DMRT2 (Doublesex- and mab-3-related transcription factor 2), Homo sapiens

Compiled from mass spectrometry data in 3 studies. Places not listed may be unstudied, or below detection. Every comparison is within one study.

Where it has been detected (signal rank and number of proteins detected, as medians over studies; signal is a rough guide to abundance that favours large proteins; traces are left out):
• pancreatic islets	#530 of 6900 (1 study)
• exocrine pancreas	#1100 of 6700 (1 study)

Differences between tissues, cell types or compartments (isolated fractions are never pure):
• Homo sapiens blood plasma; extracellular vesicles vs neat plasma: 3.1× lower (n=2, technical repeats)
• Homo sapiens; islets vs exocrine tissue, non-pregnant: 2× higher (n=6)

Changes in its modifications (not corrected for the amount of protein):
• T174 phosphorylation (Q9Y5R5): human Jurkat T cells; activation for 18 h vs unstimulated: 2.3× higher (n=3)